Title: Escherichia coli glyQ Glycine--tRNA ligase alpha subunit [P00960]

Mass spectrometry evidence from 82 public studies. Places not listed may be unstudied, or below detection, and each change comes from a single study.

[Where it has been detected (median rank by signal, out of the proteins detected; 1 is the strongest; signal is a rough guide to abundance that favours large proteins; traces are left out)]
• cultured cells (Escherichia coli with Escherichia phage hildybeyeler): #340 of 2400 (1 study)
• cultured cells: #380 of 1600 (69 studies, middle half 320 to 480)
• cultured cells (Escherichia coli with Piromyces finnis): #390 of 1600 (1 study)
• cultured cells (Escherichia coli with Escherichia virus T7): #520 of 2700 (1 study)
• biofilm: #460 of 2100 (2 studies, 420 to 500)
• cultured cells (Escherichia coli with Eggerthella lenta): #420 of 1300 (1 study)
• adhered cells: #380 of 1000 (1 study)
• SNU-C5 cells (Homo sapiens with Escherichia coli): #5800 of 9100 (1 study)

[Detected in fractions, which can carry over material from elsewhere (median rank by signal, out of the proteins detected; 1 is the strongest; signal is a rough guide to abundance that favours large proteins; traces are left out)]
• cultured cells, protein aggregates: #38 of 2400 (1 study)
• cultured cells, membrane vesicles, gradient fraction 8: #160 of 2000 (1 study)
• cultured cells, soluble high molecular weight fraction: #160 of 1800 (1 study)
• cultured cells, membrane vesicles: #190 of 1500 (1 study)
• cultured cells, membrane vesicles, gradient fraction 10: #200 of 1100 (1 study)
• cultured cells, Tris/SDS-soluble fraction: #160 of 650 (1 study)
• cultured cells, membrane vesicles, gradient fraction 11: #270 of 1900 (1 study)
• cultured cells, 20S particles: #230 of 1100 (1 study)
• cultured cells, insoluble fraction: #280 of 1500 (2 studies, 110 to 440)
• cultured cells, membrane vesicles, gradient fraction 7: #320 of 2000 (1 study)
• cultured cells, soluble fraction: #340 of 2100 (1 study)
• cultured cells, 30S ribosomal particles: #240 of 1000 (1 study)
• cultured cells, membranes: #350 of 2000 (1 study)
• cultured cells, OOPS interphase: #260 of 1100 (1 study)
• cultured cells, Tris-soluble fraction: #240 of 830 (1 study)
• cultured cells, inclusion bodies: #290 of 1100 (1 study)
• cultured cells, membrane vesicles, gradient fraction 6: #420 of 2000 (1 study)
• cultured cells, membrane vesicles, gradient fraction 5: #490 of 2000 (1 study)
• cultured cells, membrane vesicles, gradient fraction 4: #500 of 2000 (1 study)

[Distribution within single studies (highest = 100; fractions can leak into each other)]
• fractions of cultured cells: membrane vesicles, gradient fraction 8 100, membrane vesicles 77, membrane vesicles, gradient fraction 11 65, membrane vesicles, gradient fraction 10 56, down to membrane vesicles, gradient fraction 3 31
• fractions of cultured cells: Tris/SDS-soluble fraction 100, Tris-soluble fraction 39, Tris/Triton X-100-soluble fraction 32

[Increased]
• Escherichia coli W3110 Δrha cells carrying a rhamnose-inducible expression vector, grown in LB | periplasmic hGH production (Hbp signal peptide) vs empty vector | 1.6× (n=3)
• Escherichia coli W3110 Δrha cells carrying a rhamnose-inducible expression vector, grown in LB | periplasmic hGH production (OmpA signal peptide) vs empty vector | 2× (n=3)
• Escherichia coli K-12 cells growing in LB | 45 min outgrowth vs stationary phase (0 min) | 2.4× (n=2)
• Escherichia coli K-12 cells growing in LB | 90 min outgrowth vs stationary phase (0 min) | 14× (n=2)
• Escherichia coli K-12 MG1655 cultures | 5x rnpA49 amplification vs rnpA49 parent, both at 30 C | 1.3× (n=2)
• human SNU-C5 colorectal cancer cells | EPEC-1 infection (2 h) vs uninfected | 28× (n=2)
• human SNU-C5 colorectal cancer cells | EPEC-2 infection (2 h) vs uninfected | 23× (n=2)
• human SNU-C5 colorectal cancer cells | EPEC-1 TirAA infection (2 h) vs uninfected | 37× (n=2)

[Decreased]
• engineered formatotrophic Escherichia coli K4 strains carrying the mevalonate pathway plasmid | K4M* strain vs K4e parental strain, during mevalonate production | 1.7× (n=4)
• engineered formatotrophic Escherichia coli K4 strains | K4M* strain vs K4e parental strain | 2.9× (n=3)
• engineered formatotrophic Escherichia coli K4 strains | evolved K4Me1 vs K4e parental strain | 1.6× (n=3)
• engineered formatotrophic Escherichia coli K4 strains | evolved K4Me2 vs K4e parental strain | 3.1× (n=3)

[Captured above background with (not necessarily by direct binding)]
• photoaffinity probe streptavidin pull-downs from Escherichia coli K-12 lysate | phosphohistidine analog probe pull-down vs methyl control probe pull-down | 2.5× (n=3)

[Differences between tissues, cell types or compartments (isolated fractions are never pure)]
• Escherichia coli K-12 MG1655 cells grown in LB to early stationary phase | Tris/SDS-soluble fraction vs Tris-soluble fraction | 2.6× higher (n=3)
• Escherichia coli cultured cells | outer membrane vesicles vs parent whole bacteria | 4.4× lower (n=3)